Title: Remdesivir plus ivermectin versus remdesivir alone in coronavirus-infected mouse H2.35 cells

Mouse H2.35 hepatocyte-derived cells were infected with murine hepatitis virus A59, a model betacoronavirus. They were then cultured for 24 hours with 0.3 µM remdesivir alone or with 0.3 µM remdesivir plus 6 µM ivermectin. The comparison isolates what adding ivermectin contributes to a low dose of the viral polymerase inhibitor remdesivir.

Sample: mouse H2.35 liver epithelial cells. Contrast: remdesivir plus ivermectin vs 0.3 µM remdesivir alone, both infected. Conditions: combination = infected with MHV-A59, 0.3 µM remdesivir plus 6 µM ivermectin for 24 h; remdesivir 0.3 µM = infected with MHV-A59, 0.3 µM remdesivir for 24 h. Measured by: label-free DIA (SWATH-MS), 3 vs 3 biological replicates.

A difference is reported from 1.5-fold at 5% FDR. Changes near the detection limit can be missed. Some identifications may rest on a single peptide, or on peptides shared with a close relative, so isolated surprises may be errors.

Of 2966 proteins compared, 20 were higher and 6 lower in “combination” than in “remdesivir 0.3 µM”.

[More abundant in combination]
* Col4a2  17×, 3/3 agree
* Fth1  5.9×, 3/3 agree
* Hmox1  5×, 3/3 agree
* Ctsl  4.6×, 3/3 agree
* Cdt1  3.8×, 3/3 agree
* Cdkn2a  3.5×, 3/3 agree
* Ftl1  3.3×, 2/2 agree
* Lama5  3.3×, 3/3 agree
* Mfge8  3.2×, 3/3 agree
* Lamb2  3.2×, 3/3 agree
* Txndc15  3.2×, 3/3 agree
* Gsta3  2.8×, 3/3 agree
* Cox20  2.8×, 3/3 agree
* Col6a1  2.8×, 3/3 agree
* H2-K1  2.7×, 3/3 agree
* Glul  2.3×, 3/3 agree
* Slc7a5  2.2×, 3/3 agree
* Cth  2.2×, 3/3 agree
* Naga  2×, 3/3 agree
* Hexb  1.9×, 3/3 agree

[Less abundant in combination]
* Spike glycoprotein (S) from Murine coronavirus  54×, 3/3 agree
* Membrane protein (M) from Murine coronavirus  48×, 3/3 agree
* Nucleoprotein (N) from Murine coronavirus  19×, 3/3 agree
* Transcription factor JunB (Junb) from Mus musculus  6.6×, 3/3 agree
* Ephrin type-A receptor 2 (Epha2) from Mus musculus  3.7×, 3/3 agree
* Sodium-coupled neutral amino acid symporter 2 (Slc38a2) from Mus musculus  2.7×, 3/3 agree

Adding ivermectin further lowers spike, membrane and nucleoprotein. It also raises heme oxygenase 1 and both ferritin chains, together with basement-membrane components such as laminins and collagens IV and VI. Ivermectin alone produces some of the same host changes, and uninfected cells share part of the pattern.